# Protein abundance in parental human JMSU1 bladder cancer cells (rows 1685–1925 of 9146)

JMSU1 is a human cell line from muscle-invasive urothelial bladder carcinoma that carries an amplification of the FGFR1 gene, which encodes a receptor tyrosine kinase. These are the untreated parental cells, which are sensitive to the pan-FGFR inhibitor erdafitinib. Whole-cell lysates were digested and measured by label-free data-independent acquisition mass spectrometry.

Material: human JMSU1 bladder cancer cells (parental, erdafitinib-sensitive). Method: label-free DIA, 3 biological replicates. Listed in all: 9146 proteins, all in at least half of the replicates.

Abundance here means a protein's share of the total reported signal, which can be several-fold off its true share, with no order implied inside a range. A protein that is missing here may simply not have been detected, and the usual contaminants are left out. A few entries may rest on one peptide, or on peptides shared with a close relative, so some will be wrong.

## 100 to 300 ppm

| Gene | Protein |
| --- | --- |
| AAMDC | Mth938 domain-containing protein |
| ABT1 | Activator of basal transcription 1 |
| ACBD5 | Acyl-CoA-binding domain-containing protein 5 |
| ADAM10 | Disintegrin and metalloproteinase domain-containing protein 10 |
| AFG2B | ATPase family gene 2 protein homolog B |
| AHCTF1 | Protein ELYS |
| AHCYL1 | S-adenosylhomocysteine hydrolase-like protein 1 |
| ALPP | Alkaline phosphatase, placental type |
| AP2B1 | AP-2 complex subunit beta |
| APBB1IP | Amyloid beta A4 precursor protein-binding family B member 1-interacting protein |
| ARF4 | ADP-ribosylation factor 4 |
| ARHGAP4 | Rho GTPase-activating protein 4 |
| ARHGEF17 | Rho guanine nucleotide exchange factor 17 |
| ASAP1 | Arf-GAP with SH3 domain, ANK repeat and PH domain-containing protein 1 |
| ATXN2L | Ataxin-2-like protein |
| AXIN1 | Axin-1 |
| B4GALT4 | Beta-1,4-galactosyltransferase 4 |
| BABAM2 | BRISC and BRCA1-A complex member 2 |
| BCAR3 | Breast cancer anti-estrogen resistance protein 3 |
| BCORL1 | BCL-6 corepressor-like protein 1 |
| BPNT2 | Golgi-resident adenosine 3',5'-bisphosphate 3'-phosphatase |
| BRAF | Serine/threonine-protein kinase B-raf |
| C1orf52 | UPF0690 protein C1orf52 |
| CALCOCO2 | Calcium-binding and coiled-coil domain-containing protein 2 |
| CAMSAP1 | Calmodulin-regulated spectrin-associated protein 1 |
| CARHSP1 | Calcium-regulated heat-stable protein 1 |
| CCAR1 | Cell division cycle and apoptosis regulator protein 1 |
| CCAR2 | Cell cycle and apoptosis regulator protein 2 |
| CCDC137 | Coiled-coil domain-containing protein 137 |
| CCDC61 | Centrosomal protein CCDC61 |
| CD320 | CD320 antigen |
| CDC5L | Cell division cycle 5-like protein |
| CEP170 | Centrosomal protein of 170 kDa |
| CIP2A | Protein CIP2A |
| CKAP2 | Cytoskeleton-associated protein 2 |
| CLGN | Calmegin |
| CLIP1 | CAP-Gly domain-containing linker protein 1 |
| CLIP2 | CAP-Gly domain-containing linker protein 2 |
| CMC2 | COX assembly mitochondrial protein 2 homolog |
| CNOT3 | CCR4-NOT transcription complex subunit 3 |
| CNOT6 | CCR4-NOT transcription complex subunit 6 |
| COA3 | Cytochrome c oxidase assembly factor 3 homolog, mitochondrial |
| COG4 | Conserved oligomeric Golgi complex subunit 4 |
| COPG2 | Coatomer subunit gamma-2 |
| COPS6 | COP9 signalosome complex subunit 6 |
| COX7A2L | Cytochrome c oxidase subunit 7A2-like, mitochondrial |
| CSRP1 | Cysteine and glycine-rich protein 1 |
| CUL5 | Cullin-5 |
| CWC15 | Spliceosome-associated protein CWC15 homolog |
| CWF19L2 | CWF19-like protein 2 |
| DAB2 | Disabled homolog 2 |
| DARS2 | Aspartate--tRNA ligase, mitochondrial |
| DDB1 | DNA damage-binding protein 1 |
| DDX27 | Probable ATP-dependent RNA helicase DDX27 |
| DDX51 | ATP-dependent RNA helicase DDX51 |
| DNAJA2 | DnaJ homolog subfamily A member 2 |
| DNAJC10 | DnaJ homolog subfamily C member 10 |
| DNAJC9 | DnaJ homolog subfamily C member 9 |
| DNM1L | Dynamin-1-like protein |
| DPH6 | Diphthine--ammonia ligase |
| DTYMK | Thymidylate kinase |
| ECM1 | Extracellular matrix protein 1 |
| EIF3C | Eukaryotic translation initiation factor 3 subunit C |
| EIF3J | Eukaryotic translation initiation factor 3 subunit J |
| EIF4H | Eukaryotic translation initiation factor 4H |
| EMD | Emerin |
| EML4 | Echinoderm microtubule-associated protein-like 4 |
| ERCC3 | General transcription and DNA repair factor IIH helicase/translocase subunit XPB |
| ERCC5 | DNA excision repair protein ERCC-5 |
| ERLIN1 | Erlin-1 |
| ERO1A | ERO1-like protein alpha |
| EXOC1 | Exocyst complex component 1 |
| FAM136A | Protein FAM136A |
| FAM20B | Glycosaminoglycan xylosylkinase |
| FANCD2 | Fanconi anemia group D2 protein |
| FAT1 | Protocadherin Fat 1 |
| FBXO42 | F-box only protein 42 |
| FH | Fumarate hydratase, mitochondrial |
| FILIP1L | Filamin A-interacting protein 1-like |
| FKBP3 | Peptidyl-prolyl cis-trans isomerase FKBP3 |
| FLII | Protein flightless-1 homolog |
| FNDC3A | Fibronectin type-III domain-containing protein 3A |
| FSD1 | Fibronectin type III and SPRY domain-containing protein 1 |
| GDI1 | Rab GDP dissociation inhibitor alpha |
| GEMIN5 | Gem-associated protein 5 |
| GHITM | Growth hormone-inducible transmembrane protein |
| GMEB2 | Glucocorticoid modulatory element-binding protein 2 |
| GNL3 | Guanine nucleotide-binding protein-like 3 |
| GPD1L | Glycerol-3-phosphate dehydrogenase 1-like protein |
| GREB1L | GREB1-like protein |
| HACD3 | Very-long-chain (3R)-3-hydroxyacyl-CoA dehydratase 3 |
| HERC4 | Probable E3 ubiquitin-protein ligase HERC4 |
| HLCS | Biotin--protein ligase |
| HLTF | Helicase-like transcription factor |
| HMGB3 | High mobility group protein B3 |
| HSPBAP1 | HSPB1-associated protein 1 |
| HTT | Huntingtin |
| IDH3B | Isocitrate dehydrogenase [NAD] subunit beta, mitochondrial |
| IFIT2 | Interferon-induced protein with tetratricopeptide repeats 2 |
| IGF2R | Cation-independent mannose-6-phosphate receptor |
| IKBKG | NF-kappa-B essential modulator |
| INF2 | Inverted formin-2 |
| IPO4 | Importin-4 |
| ITGB1 | Integrin beta-1 |
| KAT8 | Histone acetyltransferase KAT8 |
| KLC2 | Kinesin light chain 2 |
| KNOP1 | Lysine-rich nucleolar protein 1 |
| LOXL2 | Lysyl oxidase homolog 2 |
| LRSAM1 | E3 ubiquitin-protein ligase LRSAM1 |
| LRWD1 | Leucine-rich repeat and WD repeat-containing protein 1 |
| LUC7L2 | Putative RNA-binding protein Luc7-like 2 |
| MACROH2A1 | Core histone macro-H2A.1 |
| MAP2K7 | Dual specificity mitogen-activated protein kinase kinase 7 |
| MARCKS | Myristoylated alanine-rich C-kinase substrate |
| MBNL2 | Muscleblind-like protein 2 |
| MED14 | Mediator of RNA polymerase II transcription subunit 14 |
| METAP2 | Methionine aminopeptidase 2 |
| MEX3A | RNA-binding protein MEX3A |
| MID1 | E3 ubiquitin-protein ligase Midline-1 |
| MINPP1 | Multiple inositol polyphosphate phosphatase 1 |
| MKNK1 | MAP kinase-interacting serine/threonine-protein kinase 1 |
| MSH6 | DNA mismatch repair protein Msh6 |
| MTHFD2 | Bifunctional methylenetetrahydrofolate dehydrogenase/cyclohydrolase, mitochondrial |
| MYEF2 | Myelin expression factor 2 |
| MYG1 | MYG1 exonuclease |
| NCAPH | Condensin complex subunit 2 |
| NCOA5 | Nuclear receptor coactivator 5 |
| NDUFAF7 | Protein arginine methyltransferase NDUFAF7, mitochondrial |
| NDUFB10 | NADH dehydrogenase [ubiquinone] 1 beta subcomplex subunit 10 |
| NDUFS3 | NADH dehydrogenase [ubiquinone] iron-sulfur protein 3, mitochondrial |
| NEDD8 | Ubiquitin-like protein NEDD8 |
| NENF | Neudesin |
| NIFK | MKI67 FHA domain-interacting nucleolar phosphoprotein |
| NOC3L | Nucleolar complex protein 3 homolog |
| NSDHL | Sterol-4-alpha-carboxylate 3-dehydrogenase, decarboxylating |
| NSF | Vesicle-fusing ATPase |
| NUFIP2 | FMR1-interacting protein NUFIP2 |
| NUP155 | Nuclear pore complex protein Nup155 |
| NUP50 | Nuclear pore complex protein Nup50 |
| OBSL1 | Obscurin-like protein 1 |
| OCLN | Occludin |
| OLA1 | Obg-like ATPase 1 |
| OSGEP | tRNA N6-adenosine threonylcarbamoyltransferase |
| PAK2 | Serine/threonine-protein kinase PAK 2 |
| PATL1 | Protein PAT1 homolog 1 |
| PBX1 | Pre-B-cell leukemia transcription factor 1 |
| PDK1 | [Pyruvate dehydrogenase (acetyl-transferring)] kinase isozyme 1, mitochondrial |
| PDPR | Pyruvate dehydrogenase phosphatase regulatory subunit, mitochondrial |
| PEBP1 | Phosphatidylethanolamine-binding protein 1 |
| PFDN2 | Prefoldin subunit 2 |
| PFN2 | Profilin-2 |
| PLK1 | Serine/threonine-protein kinase PLK1 |
| PMVK | Phosphomevalonate kinase |
| PPM1G | Protein phosphatase 1G |
| PPP1R14A | Protein phosphatase 1 regulatory subunit 14A |
| PPP2R2A | Serine/threonine-protein phosphatase 2A 55 kDa regulatory subunit B alpha isoform |
| PRDX5 | Peroxiredoxin-5, mitochondrial |
| PRPF38B | Pre-mRNA-splicing factor 38B |
| PRXL2A | Peroxiredoxin-like 2A |
| PSMC3IP | Homologous-pairing protein 2 homolog |
| PSMD5 | 26S proteasome non-ATPase regulatory subunit 5 |
| PSME1 | Proteasome activator complex subunit 1 |
| PSME2 | Proteasome activator complex subunit 2 |
| PSME4 | Proteasome activator complex subunit 4 |
| PSRC1 | Proline/serine-rich coiled-coil protein 1 |
| PTGES3 | Prostaglandin E synthase 3 |
| PTPN2 | Tyrosine-protein phosphatase non-receptor type 2 |
| PXN | Paxillin |
| PYCR1 | Pyrroline-5-carboxylate reductase 1, mitochondrial |
| RALA | Ras-related protein Ral-A |
| RALGAPB | Ral GTPase-activating protein subunit beta |
| RBM7 | RNA-binding protein 7 |
| RELA | Transcription factor p65 |
| RESF1 | Retroelement silencing factor 1 |
| RNF123 | E3 ubiquitin-protein ligase RNF123 |
| RPL21 | Large ribosomal subunit protein eL21 |
| RPL3 | Large ribosomal subunit protein uL3 |
| RPRD2 | Regulation of nuclear pre-mRNA domain-containing protein 2 |
| RPS5 | Small ribosomal subunit protein uS7 |
| RPS9 | Small ribosomal subunit protein uS4 |
| RRAS | Ras-related protein R-Ras |
| SATB2 | DNA-binding protein SATB2 |
| SBNO1 | Protein strawberry notch homolog 1 |
| SEC23B | Protein transport protein Sec23B |
| SHC1 | SHC-transforming protein 1 |
| SHTN1 | Shootin-1 |
| SIPA1L1 | Signal-induced proliferation-associated 1-like protein 1 |
| SIVA1 | Apoptosis regulatory protein Siva |
| SLC25A11 | Mitochondrial 2-oxoglutarate/malate carrier protein |
| SLC25A24 | Mitochondrial adenyl nucleotide antiporter SLC25A24 |
| SLC30A7 | Zinc transporter 7 |
| SLC35B2 | Adenosine 3'-phospho 5'-phosphosulfate transporter 1 |
| SLC6A15 | Sodium-dependent neutral amino acid transporter B(0)AT2 |
| SMC1A | Structural maintenance of chromosomes protein 1A |
| SMC5 | Structural maintenance of chromosomes protein 5 |
| SNU13 | NHP2-like protein 1 |
| SNX27 | Sorting nexin-27 |
| SPATA33 | Spermatogenesis-associated protein 33 |
| SPTLC2 | Serine palmitoyltransferase 2 |
| SREK1 | Splicing regulatory glutamine/lysine-rich protein 1 |
| SRPK2 | SRSF protein kinase 2 |
| SSR1 | Translocon-associated protein subunit alpha |
| STAG1 | Cohesin subunit SA-1 |
| STAT3 | Signal transducer and activator of transcription 3 |
| STAT6 | Signal transducer and activator of transcription 6 |
| STEEP1 | STING ER exit protein |
| STXBP2 | Syntaxin-binding protein 2 |
| SUPT5H | Transcription elongation factor SPT5 |
| SUPT6H | Transcription elongation factor SPT6 |
| SYNJ2 | Synaptojanin-2 |
| TARS2 | Threonine--tRNA ligase, mitochondrial |
| TCAF1 | TRPM8 channel-associated factor 1 |
| THBS1 | Thrombospondin-1 |
| TIMM44 | Mitochondrial import inner membrane translocase subunit TIM44 |
| TMEM205 | Transmembrane protein 205 |
| TOMM5 | Mitochondrial import receptor subunit TOM5 homolog |
| TPD52L2 | Tumor protein D54 |
| TRAF2 | TNF receptor-associated factor 2 |
| TRAF3 | TNF receptor-associated factor 3 |
| TRAP1 | Heat shock protein 75 kDa, mitochondrial |
| TRAPPC9 | Trafficking protein particle complex subunit 9 |
| TRIM11 | E3 ubiquitin-protein ligase TRIM11 |
| TRIM24 | Transcription intermediary factor 1-alpha |
| TST | Thiosulfate sulfurtransferase |
| TYMS | Thymidylate synthase |
| UBAC1 | Ubiquitin-associated domain-containing protein 1 |
| UBE2K | Ubiquitin-conjugating enzyme E2 K |
| UBR1 | E3 ubiquitin-protein ligase UBR1 |
| UGGT1 | UDP-glucose:glycoprotein glucosyltransferase 1 |
| UNC45A | Protein unc-45 homolog A |
| URB2 | Unhealthy ribosome biogenesis protein 2 homolog |
| USP19 | Ubiquitin carboxyl-terminal hydrolase 19 |
| UTP6 | U3 small nucleolar RNA-associated protein 6 homolog |
| WASF2 | Actin-binding protein WASF2 |
| WDR6 | tRNA (34-2'-O)-methyltransferase regulator WDR6 |
| XRCC4 | DNA repair protein XRCC4 |
| YARS2 | Tyrosine--tRNA ligase, mitochondrial |
| YJU2B | Probable splicing factor YJU2B |
| ZFPL1 | Zinc finger protein-like 1 |
| ZFYVE16 | Zinc finger FYVE domain-containing protein 16 |
| ZFYVE26 | Zinc finger FYVE domain-containing protein 26 |